== CBR1, Carbonyl reductase (NADPH), Macaca mulatta ==

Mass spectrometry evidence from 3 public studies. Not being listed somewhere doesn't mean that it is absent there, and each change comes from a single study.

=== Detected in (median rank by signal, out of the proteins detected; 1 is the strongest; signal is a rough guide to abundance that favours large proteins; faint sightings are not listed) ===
• kidney — no. 120 of 5900 (1 study)
• liver — no. 120 of 4900 (1 study)
• primary visual cortex — no. 98 of 1200 (1 study)
• hippocampus — no. 240 of 5800 (1 study)
• hypothalamus — no. 240 of 6100 (1 study)
• adrenal gland — no. 260 of 7100 (1 study)
• entorhinal cortex — no. 120 of 1300 (1 study)
• duodenum — no. 260 of 5900 (1 study)
• dorsolateral prefrontal cortex — no. 130 of 1100 (1 study)
• cecum — no. 360 of 6500 (1 study)
• pancreas — no. 330 of 5300 (1 study)
• stomach — no. 410 of 6600 (1 study)
• supramarginal gyrus — no. 400 of 6200 (1 study)
• ileocecum — no. 380 of 5300 (1 study)
• superior temporal gyrus — no. 450 of 6000 (1 study)
• thyroid gland — no. 420 of 5000 (1 study)
• frontal pole — no. 500 of 6000 (1 study)
• skeletal muscle — no. 300 of 2000 (1 study)
• spleen — no. 560 of 6400 (1 study)
• facial skin — no. 440 of 3400 (1 study)
• aortic arch — no. 560 of 4800 (1 study)
• skin of back — no. 600 of 5300 (1 study)
• heart — no. 480 of 3300 (1 study)
• fallopian tube — no. 710 of 6400 (1 study)
• pituitary gland — no. 760 of 7200 (1 study)
• femoral vein — no. 510 of 3300 (1 study)
• femoral artery — no. 590 of 3500 (1 study)
• lung — no. 780 of 6200 (1 study)
• carotid artery — no. 670 of 4500 (1 study)
• uterus — no. 720 of 4800 (1 study)
• thymus — no. 900 of 6800 (1 study)
• ovary — no. 790 of 4400 (1 study)
• seminal plasma — no. 730 of 1600 (1 study)